Title: ALDH5F1 Succinate-semialdehyde dehydrogenase, mitochondrial in Oryza sativa

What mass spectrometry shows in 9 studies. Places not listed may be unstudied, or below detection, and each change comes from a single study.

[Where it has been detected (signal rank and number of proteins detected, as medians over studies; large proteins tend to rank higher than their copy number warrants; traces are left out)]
• seed  rank 350 of 6000 (1 study)
• seedling  rank 570 of 4200 (1 study)
• leaf  rank 750 of 6800 (6 studies, 620 to 2600)
• leaf (Oryza sativa with Magnaporthe oryzae)  rank 450 of 2300 (1 study)
• anther  rank 420 of 1700 (1 study)
• shoot (Oryza sativa with Rhizoctonia solani)  rank 920 of 4300 (1 study)
• shoot  rank 930 of 4300 (1 study)

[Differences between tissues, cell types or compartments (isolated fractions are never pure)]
• seed vs leaf — Oryza sativa — 2.4x higher (n=3)